## Xenopus tropicalis casein kinase I isoform X4 (csnk1a1) [A0A8J0SF65]

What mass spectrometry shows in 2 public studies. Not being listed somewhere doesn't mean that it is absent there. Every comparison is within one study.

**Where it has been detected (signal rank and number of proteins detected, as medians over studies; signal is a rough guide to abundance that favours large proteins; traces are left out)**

- back skin; no. 810 of 2100 (1 study)
- toe tip with claw; no. 950 of 2100 (1 study)
- toe tip; no. 1200 of 2300 (1 study)

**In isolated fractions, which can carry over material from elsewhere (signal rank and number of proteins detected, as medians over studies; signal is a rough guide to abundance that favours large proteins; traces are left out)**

- skin, stratum corneum; no. 330 of 1200 (1 study)

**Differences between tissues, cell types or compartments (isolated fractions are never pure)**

- clawless outer toe tips vs back skin — Xenopus tropicalis — 2.2x lower (n=3)